## Homo sapiens RILPL1 RILP-like protein 1 (entries 1 to 166 of 332)

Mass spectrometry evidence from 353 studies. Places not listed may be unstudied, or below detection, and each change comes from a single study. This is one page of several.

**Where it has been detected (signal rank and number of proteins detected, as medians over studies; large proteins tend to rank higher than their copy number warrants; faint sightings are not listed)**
  RCC4 cells: #920 of 6300 (1 study)
  perirhinal cortex: #1200 of 4900 (1 study)
  foreskin fibroblasts: #1600 of 7200 (1 study)
  mesenchymal stem cells: #1700 of 6900 (2 studies, 1600 to 1700)
  entorhinal cortex: #1400 of 4800 (1 study)
  MRC-5 cells: #1700 of 5900 (1 study)
  MRC-5 cells (Homo sapiens with Simian adenovirus Y25 with Severe acute respiratory syndrome coronavirus 2): #1700 of 5900 (1 study)
  MEL202 R625G-DEG cells: #2000 of 7900 (1 study)
  head and neck squamous cell carcinoma tumor: #2300 of 9200 (1 study)
  mesangial cells: #2100 of 6800 (1 study)
  synovial membrane: #2100 of 7000 (1 study)
  synovial fibroblasts: #1600 of 4100 (2 studies, 860 to 2400)
  A2780 cells: #2200 of 7600 (2 studies, 1200 to 3300)
  dermal microvascular endothelial cells: #2200 of 6500 (1 study)
  infrarenal aorta: #1300 of 2300 (1 study)
  iPSC-derived astrocytes (Homo sapiens with JC polyomavirus): #2400 of 7600 (1 study)
  dental pulp stem cells: #1900 of 4400 (1 study)
  thyroid: #1300 of 2200 (1 study)
  myotubes: #2000 of 4800 (1 study)
  articular chondrocytes: #2500 of 7200 (1 study)
  bone marrow mesenchymal stromal cells: #2200 of 5800 (1 study)
  prefrontal cortex: #2700 of 8500 (1 study)
  MD55A3 cells: #2600 of 7700 (1 study)
  lentoid bodies: #2800 of 8700 (1 study)
  midbrain organoids: #2400 of 6300 (1 study)
  hTERT RPE-1 cells: #2600 of 7100 (3 studies, 2300 to 4600)
  kidney tubular epithelial cells: #3000 of 9200 (1 study)
  skin fibroblasts: #2300 of 5100 (4 studies, 1800 to 3000)
  cultured breast cell line: #2700 of 6900 (1 study)
  NB1 cells: #3000 of 8300 (2 studies, 2200 to 3800)
  ARPE-19 cells: #3000 of 8300 (1 study)
  stem cell-derived cardiomyocyte aggregates: #2100 of 4000 (1 study)
  cancer-associated fibroblasts: #2800 of 6700 (2 studies, 2700 to 2900)
  NCI-H1568 cells: #2900 of 7200 (1 study)
  endothelial colony forming cells: #3100 of 8300 (1 study)
  left ventricle: #2700 of 6200 (3 studies, 2700 to 4900)
  iPSC-derived midbrain progenitor cells: #2800 of 6700 (1 study)
  HEK293 Flp-In cells: #3200 of 8400 (1 study)
  substantia nigra: #2500 of 5200 (1 study)
  coronary artery smooth muscle cells: #2100 of 3600 (2 studies, 1900 to 2400)
  BT-474 cells: #2800 of 6100 (3 studies, 1600 to 4700)
  HUVEC: #3300 of 8500 (3 studies, 2900 to 4200)
  cartilage chondrocytes: #2000 of 3100 (1 study)
  myoblasts (Homo sapiens with Zika virus): #2000 of 3300 (1 study)
  OKF6/TERT1 cells: #2300 of 4100 (1 study)
  Tig120 fibroblasts: #2100 of 3500 (1 study)
  blood outgrowth endothelial cells: #3300 of 8300 (1 study)
  stem cell-derived islets: #2500 of 4700 (1 study)
  coronary artery endothelial cells: #2100 of 3100 (1 study)
  iPSC-derived macrophages: #3500 of 9100 (1 study)
  urothelial cells (Homo sapiens with BK polyomavirus): #3200 of 7500 (1 study)
  H1299 cells: #2800 of 5700 (2 studies)
  RPE1 cells: #2700 of 5100 (2 studies, 2500 to 2800)
  A-498 cells: #3200 of 7400 (1 study)
  MCF10A cells: #3200 of 7400 (3 studies, 3200 to 4000)
  22Rv1 cells: #2900 of 6000 (5 studies, 2100 to 3500)
  urothelial cells: #3300 of 7500 (1 study)
  skin: #2400 of 4200 (2 studies, 1800 to 3100)
  iPSC-derived neuronal cells: #3300 of 7600 (1 study)
  white matter: #3100 of 6900 (1 study)
  hippocampus: #2600 of 4700 (2 studies, 2300 to 2800)
  cortical organoids: #2600 of 4900 (2 studies, 2400 to 2900)
  CA1 region of hippocampus: #2800 of 5300 (1 study)
  myoblasts: #2200 of 3400 (1 study)
  T47D cells: #2600 of 4800 (1 study)
  skull: #2200 of 3300 (1 study)
  BJ-5ta cells: #3100 of 6400 (1 study)
  cultured adipocytes: #3000 of 6000 (1 study)
  dermal lymphatic endothelial cells: #2700 of 4600 (1 study)
  HFFF-TERT fibroblasts (Homo sapiens with Human betaherpesvirus 5): #3500 of 7800 (1 study)
  liver endothelial cells: #3600 of 8400 (1 study)
  iPSC-derived myoblasts: #3000 of 5700 (1 study)
  umbilical vein endothelial cells: #3000 of 5600 (4 studies, 1600 to 3500)
  fibroblasts: #3400 of 7300 (1 study)
  HFFF2 cells: #3300 of 6700 (1 study)
  meibomian gland carcinoma cells: #2500 of 3800 (1 study)
  HCCLM3 cells: #3100 of 5800 (1 study)
  iPSC-derived astrocytes: #3400 of 6900 (2 studies)
  fibroblasts (Homo sapiens with Murine respirovirus): #3500 of 7300 (1 study)
  frontal cortex: #2600 of 4100 (1 study)
  valve interstitial cells: #3500 of 7600 (1 study)
  cardiac endothelial cells: #3700 of 8400 (1 study)
  HFFF-TERT fibroblasts: #3400 of 6900 (2 studies)
  U-87 MG cells: #3600 of 7900 (2 studies, 3200 to 4100)
  induced neurons: #3700 of 8100 (2 studies, 2600 to 4800)
  carotid atherosclerotic plaque: #2700 of 4400 (1 study)
  HFFF-TERT fibroblasts (Homo sapiens with Vaccinia virus): #3400 of 6900 (2 studies, 3300 to 3500)
  BT-549 cells: #2800 of 4800 (1 study)
  iPSC-derived cardiomyocytes: #3200 of 6200 (5 studies, 1900 to 5900)
  cardiac organoids: #3400 of 6600 (1 study)
  left atrium: #3000 of 5300 (1 study)
  cancer cell lines: #3500 of 6900 (2 studies, 3000 to 4000)
  lung endothelial cells: #3900 of 8500 (1 study)
  limbal epithelial stem cells: #2700 of 4100 (1 study)
  aortic endothelial cells: #3900 of 8600 (1 study)
  MFM223 and MDA-MB-231 cells: #3500 of 6900 (1 study)
  trophoblast stem cells: #2800 of 4400 (1 study)
  retinal pigment epithelium: #3600 of 7100 (1 study)
  A549-ACE2 cells (Homo sapiens with Severe acute respiratory syndrome coronavirus 2): #3400 of 6300 (1 study)
  renal proximal tubular epithelial cells: #3700 of 7500 (1 study)
  NT2-D1 cells: #3000 of 5000 (1 study)
  glioblastoma cells: #3600 of 7200 (3 studies, 2400 to 4400)
  differentiated neural progenitor cells: #3300 of 5900 (1 study)
  germinal vesicle oocytes: #3400 of 6000 (1 study)
  cardiac fibroblasts: #2700 of 3900 (1 study)
  renal proximal tubular epithelial cells (Homo sapiens with BK polyomavirus): #3800 of 7500 (1 study)
  VCaP cells: #3700 of 7100 (1 study)
  MCF7 and T47D cells: #3700 of 7400 (1 study)
  A375 cells: #3700 of 7100 (4 studies, 2500 to 6200)
  breast: #3700 of 7300 (1 study)
  interventricular septum: #3200 of 5400 (1 study)
  placenta barrier model: #3700 of 7000 (1 study)
  SH-SY5Y cells: #4000 of 8400 (7 studies, 2900 to 5900)
  right atrium: #3200 of 5200 (2 studies)
  glioma stem cells: #4100 of 8500 (2 studies, 3800 to 4400)
  1BR3-hTERT cells: #3800 of 7400 (1 study)
  brain: #3100 of 5100 (3 studies, 2500 to 3500)
  SUM159PT cells: #3400 of 6000 (4 studies, 2900 to 4400)
  hESC-derived organoids: #3700 of 7200 (1 study)
  embryoid bodies: #3800 of 7200 (1 study)
  transplanted colon organoids: #3600 of 6700 (1 study)
  keratinocytes: #3000 of 4500 (2 studies, 2800 to 3100)
  bone marrow mesenchymal stem cells: #3300 of 5500 (2 studies, 2400 to 4200)
  KM12C cells: #3700 of 6800 (1 study)
  kidney endothelial cells: #4100 of 8500 (1 study)
  QBI-293 cells: #3700 of 7000 (1 study)
  SW620 cells: #3700 of 6800 (1 study)
  iPSC-derived neural cells: #4100 of 8300 (1 study)
  melanoma: #3900 of 7400 (2 studies, 3500 to 4200)
  luminal progenitor cells: #3400 of 5800 (1 study)
  AC16 cells (Homo sapiens with Severe acute respiratory syndrome coronavirus 2): #3000 of 4400 (1 study)
  A549-ACE2 cells: #3600 of 6300 (1 study)
  osteoblasts: #3800 of 7100 (1 study)
  cerebral organoids: #3700 of 6500 (4 studies, 1200 to 5200)
  HEK293 cells: #3900 of 7500 (18 studies, middle half 3700 to 4700)
  oral squamous cell carcinoma: #3100 of 4600 (1 study)
  brain microvascular endothelial cells: #3300 of 5300 (3 studies, 3200 to 3600)
  stem cell-derived cerebral organoids: #3400 of 5600 (1 study)
  brain endothelial cells: #4200 of 8500 (1 study)
  PC-3 cells: #3900 of 7200 (4 studies, 2900 to 4200)
  SaOS-2 cells: #3900 of 7000 (1 study)
  granulosa cells: #3100 of 4600 (1 study)
  dermal fibroblasts: #3500 of 5700 (7 studies, 2000 to 3700)
  Huh7 cells: #4800 of 10000 (2 studies, 4000 to 5500)
  2-cell embryo: #3600 of 6100 (1 study)
  bronchial epithelial cells: #3500 of 5500 (1 study)
  hepatic stellate cells: #3800 of 6400 (1 study)
  lung microvascular endothelial cells: #3200 of 4600 (1 study)
  hippocampal graft (Homo sapiens with Mus musculus): #4100 of 7600 (1 study)
  A549-hACE2 cells (Homo sapiens with Severe acute respiratory syndrome coronavirus 2): #3900 of 6700 (1 study)
  liver sinusoidal endothelial cells: #3900 of 6800 (1 study)
  neural progenitor cells: #4100 of 7500 (2 studies, 3900 to 4300)
  iPSC-derived midbrain dopaminergic neurons: #3900 of 6800 (2 studies, 3200 to 4600)
  A549-hACE2 cells: #3900 of 6700 (1 study)
  anterior lens capsule: #3500 of 5500 (1 study)
  Hs 578T cells: #3600 of 5500 (1 study)
  NCI-H292 cells: #3700 of 6000 (1 study)
  SW1990 cells: #4000 of 7000 (1 study)
  HAP1 cells: #4100 of 7100 (8 studies, middle half 3700 to 5200)
  A549 cells (Homo sapiens with Human adenovirus C serotype 5): #3600 of 5600 (1 study)
  fibroblasts (Homo sapiens with human cytomegalovirus): #4000 of 6600 (1 study)
  A549 cells (Homo sapiens with Simian adenovirus Y25 with Severe acute respiratory syndrome coronavirus 2): #3900 of 6400 (1 study)
  HFFF2 cells (Homo sapiens with Human betaherpesvirus 5): #4000 of 6800 (1 study)
  LM2 cells: #4200 of 7400 (1 study)
  OECM-1 cells: #4000 of 6700 (1 study)
  K562 cells: #4100 of 6900 (11 studies, middle half 3400 to 4800)